Ssb (Lupus La protein homolog) in Mus musculus [P32067] (entries 1 to 238 of 476)

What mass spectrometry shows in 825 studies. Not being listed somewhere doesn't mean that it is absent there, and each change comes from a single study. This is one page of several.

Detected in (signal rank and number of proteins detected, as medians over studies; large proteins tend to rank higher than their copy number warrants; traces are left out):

• LSK hematopoietic stem and progenitor cells: rank 27 of 1500 (1 study)
• spermatocytes: rank 88 of 7000 (1 study)
• embryo head: rank 110 of 7400 (1 study)
• NSC-34 cells: rank 130 of 6300 (1 study)
• spinal cord neural stem cells: rank 150 of 5400 (1 study)
• preMegE bone marrow progenitors: rank 140 of 4200 (1 study)
• Th2 cells: rank 180 of 7200 (2 studies, 170 to 200)
• B16-F10 cells: rank 190 of 7400 (1 study)
• preCFU-E bone marrow progenitors: rank 150 of 4400 (1 study)
• blood progenitor cells: rank 200 of 8300 (1 study)
• spermatogonia: rank 170 of 5900 (2 studies, 160 to 190)
• B16 cells: rank 170 of 5600 (1 study)
• forebrain excitatory neurons: rank 160 of 4700 (1 study)
• spinal cord stem cell cultures: rank 170 of 4900 (1 study)
• KP-1 cells: rank 150 of 3600 (1 study)
• lymph node T cells: rank 210 of 7000 (1 study)
• KPK cells: rank 150 of 3700 (1 study)
• LLC cells: rank 190 of 5500 (1 study)
• posterior presomitic mesoderm: rank 220 of 7400 (1 study)
• MH22a cells: rank 210 of 6300 (1 study)
• anterior presomitic mesoderm: rank 230 of 7500 (1 study)
• spleen B cells: rank 210 of 5900 (2 studies, 180 to 250)
• retinal progenitor cells: rank 190 of 4700 (1 study)
• lung tumor: rank 200 of 5000 (2 studies, 190 to 200)
• somites: rank 250 of 7500 (1 study)
• T-cell blasts: rank 200 of 4100 (1 study)
• CT26 cells: rank 140 of 2100 (1 study)
• thymus: rank 280 of 7800 (3 studies, 240 to 380)
• B cells: rank 250 of 6000 (3 studies, 140 to 310)
• neuroblastoma tumor: rank 290 of 8200 (2 studies, 240 to 340)
• activated B cells: rank 280 of 7800 (2 studies, 270 to 300)
• gastruloids: rank 230 of 5000 (1 study)
• small cell lung cancer cells: rank 250 of 5700 (1 study)
• E0771 cells: rank 260 of 6000 (1 study)
• N9 microglia: rank 270 of 6300 (1 study)
• hematopoietic progenitor cells: rank 280 of 6600 (1 study)
• CD8+ T cells: rank 280 of 6500 (15 studies, middle half 220 to 310)
• neocortex: rank 250 of 5100 (1 study)
• Th17 cells: rank 230 of 4600 (2 studies, 160 to 310)
• pancreatic cancer organoids: rank 250 of 5100 (1 study)
• CD4+ T cells: rank 270 of 6100 (9 studies, middle half 120 to 310)
• liver sinusoidal endothelial cells: rank 280 of 6500 (1 study)
• neural retina: rank 280 of 6200 (2 studies, 170 to 390)
• cancer-associated fibroblasts: rank 270 of 5500 (1 study)
• CLU177 cells: rank 230 of 4100 (1 study)
• neural stem cells: rank 220 of 3600 (4 studies, 200 to 400)
• cortical projection neurons: rank 140 of 1400 (1 study)
• bone marrow inflammatory monocytes: rank 310 of 6700 (1 study)
• naive CD8+ T cells: rank 260 of 4700 (2 studies, 110 to 420)
• ML-1 cells: rank 320 of 7000 (1 study)
• blood basophils: rank 230 of 3700 (1 study)
• marginal zone B cells: rank 270 of 4900 (1 study)
• splenic marginal zone B cells: rank 270 of 4900 (1 study)
• LM3 cells: rank 300 of 5800 (1 study)
• skin fibroblasts: rank 290 of 5400 (1 study)
• Hoxb8 progenitor cells: rank 270 of 4800 (1 study)
• lineage-negative bone marrow cells: rank 250 of 4000 (1 study)
• Ba/F3 cells: rank 280 of 4900 (3 studies, 210 to 350)
• IMG microglial cells: rank 350 of 7700 (2 studies, 320 to 390)
• fibroblasts: rank 320 of 6400 (2 studies, 250 to 390)
• Hoxb8-FL cells: rank 210 of 2600 (1 study)
• naive CD4+ T cells: rank 240 of 3500 (4 studies, 180 to 590)
• glomeruli: rank 420 of 9700 (1 study)
• glomerular endothelial cells: rank 270 of 4000 (1 study)
• embryonic stem cells: rank 300 of 4900 (26 studies, middle half 230 to 370)
• primary neurons: rank 410 of 9200 (1 study)
• head: rank 330 of 5800 (1 study)
• round spermatids: rank 340 of 6100 (2 studies, 240 to 440)
• AML cells: rank 320 of 5600 (1 study)
• cytotoxic T cells: rank 350 of 6600 (5 studies, 250 to 410)
• bone marrow monocytes: rank 280 of 4100 (1 study)
• C2C12 myoblasts: rank 180 of 1700 (1 study)
• J774A.1 cells: rank 340 of 5900 (1 study)
• immortalized bone marrow-derived macrophages: rank 300 of 4400 (5 studies, 250 to 430)
• RAW264.7 cells (Mus musculus with Streptococcus suis): rank 240 of 2800 (1 study)
• BV-2 cells: rank 350 of 6000 (5 studies, 170 to 470)
• natural killer cells: rank 310 of 4600 (2 studies, 300 to 330)
• leukemia stem cells: rank 370 of 6100 (2 studies, 280 to 450)
• MutuDC cells: rank 380 of 6400 (1 study)
• neural progenitor cells: rank 230 of 2400 (3 studies, 160 to 330)
• pre-B cells: rank 270 of 3000 (2 studies, 160 to 380)
• hematopoietic stem cells: rank 190 of 1500 (3 studies, 120 to 450)
• RAW264.7 cells: rank 310 of 3800 (6 studies, 260 to 500)
• primary myoblasts: rank 360 of 5000 (2 studies, 350 to 370)
• peritoneal exudate cells: rank 350 of 4700 (1 study)
• spleen: rank 400 of 6100 (13 studies, middle half 280 to 500)
• induced regulatory T cells: rank 320 of 3800 (1 study)
• colon epithelium (Mus musculus with Citrobacter rodentium): rank 410 of 6300 (1 study)
• lung tumor-derived cells: rank 220 of 1800 (1 study)
• MEF cells: rank 380 of 5100 (1 study)
• T cells: rank 370 of 5100 (4 studies, 110 to 440)
• kidney medullary cells: rank 340 of 4200 (1 study)
• kidney glomerulus: rank 490 of 8800 (1 study)
• bone marrow pro/pre-B cells: rank 340 of 4200 (1 study)
• CGR8 cells: rank 410 of 6000 (1 study)
• spinal cord macrophages: rank 490 of 8400 (1 study)
• NIH-3T3 cells: rank 340 of 4100 (10 studies, middle half 230 to 440)
• Pfa1 cells: rank 340 of 4100 (1 study)
• RIL-175 cells: rank 240 of 1900 (1 study)
• BMA3.1A7 cells: rank 410 of 5500 (1 study)
• bEnd.3 cells: rank 400 of 5300 (2 studies, 330 to 480)
• cortical GFP-negative cells: rank 350 of 3900 (2 studies, 310 to 390)
• liver endothelial cells: rank 360 of 4100 (1 study)
• pluripotent stem cells: rank 470 of 7000 (1 study)
• mesangial cells: rank 330 of 3500 (1 study)
• cortical neurons (Mus musculus with West Nile virus): rank 390 of 4800 (1 study)
• iKras PDAC cells: rank 400 of 5100 (1 study)
• lung fibroblasts: rank 480 of 7100 (1 study)
• small intestine: rank 440 of 6000 (2 studies, 390 to 490)
• embryonic cerebral cortex: rank 450 of 6200 (2 studies, 360 to 540)
• activated splenocytes: rank 410 of 5000 (1 study)
• cortical cultures (Mus musculus with Human alphaherpesvirus 1): rank 380 of 4100 (1 study)
• tenocytes: rank 460 of 6200 (1 study)
• peritoneal mast cells: rank 410 of 4700 (1 study)
• fetal liver HSPCs: rank 370 of 3800 (1 study)
• Y1 cells: rank 350 of 3400 (1 study)
• ovary: rank 500 of 6900 (2 studies, 290 to 720)
• muscle stem cells: rank 470 of 5900 (2 studies, 220 to 730)
• Pfa1 embryonic fibroblasts: rank 270 of 1900 (1 study)
• C2C12 cells: rank 480 of 6100 (2 studies, 350 to 620)
• embryonic fibroblasts: rank 440 of 4800 (26 studies, middle half 330 to 540)
• mammary tumor cells: rank 340 of 2800 (2 studies, 310 to 360)
• rod photoreceptors: rank 210 of 1100 (1 study)
• muscle satellite cells: rank 340 of 2700 (1 study)
• paw skin: rank 550 of 6900 (2 studies, 390 to 700)
• microglia: rank 500 of 5600 (10 studies, middle half 280 to 780)
• intestinal organoids: rank 460 of 4600 (3 studies, 300 to 470)
• Neuro-2a cells: rank 490 of 5200 (4 studies, 190 to 610)
• AML12 cells: rank 430 of 4100 (3 studies, 340 to 680)
• cortical cultures: rank 450 of 4200 (1 study)
• testis: rank 500 of 5200 (9 studies, middle half 420 to 630)
• dorsal root ganglion: rank 610 of 7900 (3 studies, 450 to 780)
• activated CD4+ T cells: rank 480 of 4600 (2 studies, 360 to 600)
• preosteoclasts: rank 530 of 5600 (1 study)
• MIN6 cells: rank 530 of 5600 (2 studies, 350 to 720)
• sublingual gland: rank 450 of 3900 (1 study)
• γδT17 cells: rank 570 of 6100 (1 study)
• TtT/GF cells: rank 330 of 2000 (1 study)
• inhibitory forebrain neurons: rank 460 of 3800 (1 study)
• embryo: rank 560 of 5400 (2 studies, 350 to 760)
• kidney abscess (Mus musculus with Staphylococcus aureus): rank 350 of 2100 (1 study)
• podocytes: rank 560 of 5500 (2 studies, 380 to 750)
• Hepa 1-6 cells: rank 600 of 6100 (2 studies, 550 to 640)
• mini-oocytes: rank 600 of 6000 (1 study)
• retina: rank 430 of 3100 (15 studies, middle half 200 to 580)
• MPC3 cells: rank 390 of 2500 (1 study)
• thalamus: rank 730 of 8800 (1 study)
• cortical thymic epithelial cells: rank 420 of 2900 (1 study)
• diaphragm: rank 620 of 6100 (1 study)
• pericytes: rank 560 of 5000 (1 study)
• osteoclasts: rank 470 of 3400 (1 study)
• cultured microglia: rank 680 of 7000 (1 study)
• immortalized macrophages: rank 480 of 3400 (2 studies, 330 to 630)
• pancreatic epithelial cells: rank 600 of 5400 (1 study)
• femur: rank 650 of 6200 (1 study)
• bone marrow neutrophils: rank 510 of 3700 (4 studies, 450 to 1100)
• cortical neurons: rank 590 of 4900 (9 studies, middle half 310 to 740)
• Hoxb8-derived macrophages: rank 610 of 5100 (2 studies, 600 to 620)
• mIMCD-3 cells: rank 610 of 5100 (2 studies, 180 to 1000)
• distal colon: rank 660 of 6000 (1 study)
• pancreatic cancer cells: rank 720 of 7100 (1 study)
• lens: rank 480 of 3100 (2 studies, 410 to 550)
• glomerulus: rank 560 of 4200 (5 studies, 380 to 1300)
• alveolar type 2 cells: rank 530 of 3700 (1 study)
• PMJ2-R cells: rank 170 of 370 (1 study)
• forearm bone: rank 710 of 6400 (1 study)
• dorsal root ganglion macrophages: rank 380 of 1900 (1 study)
• mast cells: rank 720 of 6600 (1 study)
• EpH4 cells: rank 380 of 1800 (1 study)
• calvarial osteoblasts: rank 630 of 4800 (1 study)
• pelvis: rank 700 of 6100 (1 study)
• proximal colon: rank 700 of 5900 (1 study)
• colon (Mus musculus with Citrobacter rodentium): rank 630 of 4700 (1 study)
• colon crypt stem cells: rank 370 of 1600 (1 study)
• large intestine: rank 790 of 7300 (1 study)
• blastocyst: rank 610 of 4300 (4 studies, 490 to 930)
• cardiac outflow tract: rank 730 of 6200 (1 study)
• activated T cells: rank 440 of 2300 (1 study)
• submandibular gland: rank 580 of 3900 (1 study)
• macrophages: rank 720 of 5500 (2 studies, 520 to 920)
• bone marrow: rank 650 of 4400 (4 studies, 540 to 850)
• cortical astrocytes: rank 620 of 3900 (2 studies, 450 to 780)
• colon epithelial cells: rank 680 of 4700 (5 studies, 350 to 880)
• Paneth cells (Mus musculus with Salmonella enterica): rank 680 of 4600 (1 study)
• forepaw: rank 590 of 3500 (1 study)
• abscess interface (Mus musculus with Staphylococcus aureus): rank 470 of 2200 (1 study)
• Paneth cells: rank 680 of 4600 (1 study)
• hepatoma cells: rank 940 of 8600 (1 study)
• brain endothelial cells: rank 620 of 3700 (6 studies, 340 to 1200)
• forebrain: rank 700 of 4700 (2 studies, 280 to 1100)
• blood myeloid cells: rank 800 of 6000 (1 study)
• peritoneal macrophages: rank 870 of 6800 (1 study)
• splenic red pulp macrophages: rank 850 of 6400 (1 study)
• bone marrow stromal cells: rank 300 of 800 (1 study)
• myeloid-derived suppressor cells: rank 200 of 340 (1 study)
• splenic CD4+ T cells: rank 440 of 1700 (1 study)
• lymph node fibroblastic reticular cells: rank 580 of 2800 (1 study)
• pancreatic islets: rank 820 of 5500 (7 studies, 290 to 940)
• nucleus pulposus: rank 720 of 4300 (1 study)
• pancreas: rank 930 of 7000 (3 studies, 550 to 1100)
• Hoxb8-derived neutrophils: rank 700 of 3900 (1 study)
• jejunum: rank 760 of 4500 (4 studies, 550 to 3500)
• hippocampal neurons: rank 960 of 7300 (2 studies, 900 to 1000)
• cecum: rank 740 of 4200 (1 study)
• prefrontal cortex: rank 860 of 5600 (4 studies, 550 to 980)
• ear dermis: rank 510 of 2000 (1 study)
• lung adenocarcinoma cells: rank 860 of 5500 (1 study)
• alveolar macrophages: rank 750 of 4000 (1 study)
• MII oocytes: rank 850 of 5200 (3 studies, 710 to 1400)
• ileum: rank 710 of 3600 (2 studies, 640 to 780)
• lung: rank 850 of 5000 (22 studies, middle half 590 to 1100)
• 3T3-L1 adipocytes: rank 650 of 3000 (1 study)
• cone photoreceptors: rank 400 of 1100 (1 study)
• lung neutrophils: rank 770 of 4000 (2 studies, 620 to 920)
• bone marrow-derived macrophages: rank 730 of 3600 (13 studies, middle half 490 to 800)
• thoracic aorta: rank 1100 of 7900 (1 study)
• gastric epithelial cells: rank 820 of 4400 (1 study)
• heart endothelial cells: rank 350 of 820 (1 study)
• colon: rank 740 of 3300 (12 studies, middle half 650 to 790)
• aortic root: rank 630 of 2400 (1 study)
• astrocytes: rank 1100 of 6800 (2 studies, 520 to 1600)
• dentate gyrus granule cell layer: rank 800 of 3700 (1 study)
• GT1-7 cells: rank 810 of 3700 (1 study)
• lung endothelial cells: rank 400 of 900 (1 study)
• bone marrow-derived dendritic cells (Mus musculus with Murine coronavirus): rank 680 of 2600 (1 study)
• stomach: rank 1200 of 7700 (3 studies, 760 to 1400)
• calvaria: rank 920 of 4600 (1 study)
• colon absorptive progenitor cells: rank 550 of 1600 (1 study)
• intestine: rank 1200 of 7600 (3 studies, 380 to 1300)
• back skin: rank 830 of 3600 (1 study)
• type II pneumocytes: rank 560 of 1600 (1 study)
• kidney cortex: rank 590 of 1800 (1 study)
• circle of Willis: rank 880 of 4000 (1 study)
• skin: rank 720 of 2600 (4 studies, 340 to 830)
• muscle: rank 840 of 3500 (2 studies, 700 to 970)
• skeletal muscle endothelial cells: rank 400 of 810 (1 study)
• reprogrammed hepatocytes: rank 880 of 3800 (1 study)
• bone marrow-derived dendritic cells: rank 770 of 2900 (2 studies, 730 to 810)